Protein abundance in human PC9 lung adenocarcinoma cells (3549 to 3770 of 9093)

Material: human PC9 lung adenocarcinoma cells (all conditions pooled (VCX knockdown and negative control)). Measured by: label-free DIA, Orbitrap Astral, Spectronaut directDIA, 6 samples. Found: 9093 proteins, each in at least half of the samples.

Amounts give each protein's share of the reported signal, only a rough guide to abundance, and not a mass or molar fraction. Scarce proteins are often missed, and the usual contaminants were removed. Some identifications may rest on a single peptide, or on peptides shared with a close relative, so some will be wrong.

rank	gene_or_accession	amount (ppm)
3549	86990441	42
3550	108773787	42
3551	40786408	42
3552	31543630	42
3553	11055998	42
3554	333470758	42
3555	4503097	42
3556	186288304	42
3557	19923181	42
3558	56549113	42
3559	8922479	42
3560	14149657	42
3561	4503107	42
3562	41406059	42
3563	12597631	42
3564	20911035	42
3565	5803157	42
3566	284813529	42
3567	62739171	42
3568	119874201	42
3569	20149304	42
3570	24041020	42
3571	109715825	42
3572	194272148	42
3573	88900509	42
3574	156416000	42
3575	37620163	42
3576	44771198	42
3577	14149746	42
3578	7661734	42
3579	42716295	42
3580	110227603	42
3581	7710154	42
3582	62420875	42
3583	88703041	42
3584	71979925	42
3585	4507709	42
3586	75709204	42
3587	45387955	42
3588	24308213	42
3589	9955963	42
3590	224465233	42
3591	186700629	41
3592	95147335	41
3593	8393719	41
3594	75677351	41
3595	124244088	41
3596	18699734	41
3597	380503862	41
3598	221625487	41
3599	170763486	41
3600	126723060	41
3601	149363685	41
3602	40548332	41
3603	149999350	41
3604	222352086	41
3605	443929385	41
3606	4759344	41
3607	116089312	41
3608	255653002	41
3609	38045919	41
3610	13324688	41
3611	151101459	41
3612	7705793	41
3613	16418349	41
3614	22129774	41
3615	4505405	41
3616	284447287	41
3617	37594464	41
3618	22749197	41
3619	195927022	41
3620	32130516	41
3621	226497734	41
3622	14589889	41
3623	24308338	41
3624	257900512	41
3625	116235468	41
3626	142976729	41
3627	38372909	41
3628	223468676	41
3629	308818200	41
3630	4503243	41
3631	171906569	41
3632	50428940	41
3633	46094058	41
3634	229892197	41
3635	188536092	41
3636	33589814	41
3637	14165278	41
3638	27734895	41
3639	226817313	41
3640	21361340	41
3641	116734860	41
3642	33149331	41
3643	17865802	40
3644	27436917	40
3645	17999539	40
3646	6005745	40
3647	154937327	40
3648	108936958	40
3649	157388975	40
3650	41327712	40
3651	187608438	40
3652	4758898	40
3653	7661808	40
3654	28603842	40
3655	167614488	40
3656	157388937	40
3657	156071450	40
3658	392494079	40
3659	225703104	40
3660	410169889	40
3661	156231351	40
3662	94400921	40
3663	5031923	40
3664	24476013	40
3665	251831116	40
3666	332205949	40
3667	31317305	40
3668	62234461	40
3669	7705318	40
3670	5454028	40
3671	145275204	40
3672	197313728	40
3673	5729802	40
3674	15088795	40
3675	148298764	40
3676	38195091	40
3677	289547194	40
3678	4505991	40
3679	4503503	40
3680	188219595	40
3681	194363725	40
3682	257470977	40
3683	88703051	40
3684	285002251	40
3685	55743118	40
3686	197313748	40
3687	149363638	40
3688	51702526	40
3689	4502105	40
3690	260656034	40
3691	13876384	40
3692	171184451	40
3693	65507403	40
3694	194097356	39
3695	16753207	39
3696	83977459	39
3697	22267436	39
3698	11641237	39
3699	18497304	39
3700	38679914	39
3701	4506975	39
3702	18860902	39
3703	332000015	39
3704	4758900	39
3705	187829877	39
3706	194239688	39
3707	211971036	39
3708	37620194	39
3709	5730009	39
3710	23943862	39
3711	34485716	39
3712	30023820	39
3713	4506019	39
3714	13376331	39
3715	9910144	39
3716	11386135	39
3717	117956403	39
3718	4507213	39
3719	331284170	39
3720	94536836	39
3721	13027378	39
3722	14150078	39
3723	206725424	39
3724	342349321	39
3725	4505087	39
3726	24430132	39
3727	157384971	39
3728	20270367	39
3729	298231256	39
3730	34996527	39
3731	153266878	39
3732	22212943	39
3733	255918129	39
3734	9994185	39
3735	55749621	39
3736	14249166	39
3737	45439359	39
3738	9966849	39
3739	67763814	39
3740	11995472	39
3741	11024694	39
3742	13376181	39
3743	41281603	39
3744	37577122	39
3745	4557321	39
3746	28416953	39
3747	4758024	39
3748	38569505	39
3749	41055989	39
3750	7669554	39
3751	44771201	39
3752	269847398	39
3753	19923597	39
3754	197333809	39
3755	32490557	39
3756	45006951	39
3757	4502859	39
3758	5453956	39
3759	358679311	38
3760	25777721	38
3761	4504437	38
3762	64276486	38
3763	118498354	38
3764	18860847	38
3765	224809410	38
3766	24308434	38
3767	7657234	38
3768	257471027	38
3769	169790839	38
3770	55749758	38